== ASN3, Asparagine synthetase [glutamine-hydrolyzing] 3 in Arabidopsis thaliana ==

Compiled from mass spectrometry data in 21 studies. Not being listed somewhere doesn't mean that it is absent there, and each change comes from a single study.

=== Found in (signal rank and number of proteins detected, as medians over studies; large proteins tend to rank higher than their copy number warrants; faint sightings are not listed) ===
* cell suspension culture; #770 of 4800 (1 study)
* mature pollen; #810 of 3700 (1 study)
* cultured cells; #1100 of 3500 (3 studies, 700 to 2000)
* seedling (Arabidopsis thaliana with Actinacidiphila cocklensis); #1400 of 2400 (1 study)
* seedling (Arabidopsis thaliana with Actinacidiphila bryophytorum); #1500 of 2400 (1 study)
* root; #3000 of 7100 (4 studies, 1900 to 4900)
* seed; #3300 of 7800 (1 study)
* shoot; #2600 of 4400 (3 studies, 2100 to 3800)
* seedling; #2800 of 4500 (6 studies, 1500 to 3600)

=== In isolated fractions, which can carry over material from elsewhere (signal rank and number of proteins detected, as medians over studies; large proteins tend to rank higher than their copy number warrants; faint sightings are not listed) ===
* cell suspension culture, soluble fraction; #780 of 6000 (1 study)

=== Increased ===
* imbibed (48 h) vs after-ripened seeds, monosomal fraction — seeds of Arabidopsis thaliana accession Col-0 — 4.2× (n=3)
* 24 h white light vs 0 h (etiolated) — whole seedlings of Arabidopsis thaliana Col-0 grown 3 days in the dark — 2× (n=3)
* 48 h white light vs 0 h (etiolated) — whole seedlings of Arabidopsis thaliana Col-0 grown 3 days in the dark — 2.7× (n=3)
* 72 h white light vs 0 h (etiolated) — whole seedlings of Arabidopsis thaliana Col-0 grown 3 days in the dark — 3.5× (n=3)
* 96 h white light vs 0 h (etiolated) — whole seedlings of Arabidopsis thaliana Col-0 grown 3 days in the dark — 5.3× (n=3)
* nitrogen starvation vs control with nitrogen — Arabidopsis thaliana Col-0 plants — 1.5× (n=4)

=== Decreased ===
* Cvi-0 vs Col-0, imbibed seeds, monosomal fraction — seeds of Arabidopsis thaliana accession Cvi-0 vs seeds of Arabidopsis thaliana accession Col-0 — 5.8× (n=3)
* Cvi-0 vs Col-0, imbibed seeds, polysomal fraction — seeds of Arabidopsis thaliana accession Cvi-0 vs seeds of Arabidopsis thaliana accession Col-0 — 6.7× (n=3)
* var1-1 mutant vs wild type, under cold stress at 12 °C — whole Arabidopsis thaliana plants — 3.5× (n=3)
* carbon starvation vs control with carbon, in atg5 knockout — Arabidopsis thaliana plants — 1.8× (n=4)
* carbon starvation vs control with carbon, in atg7 knockout — Arabidopsis thaliana plants — 1.7× (n=4)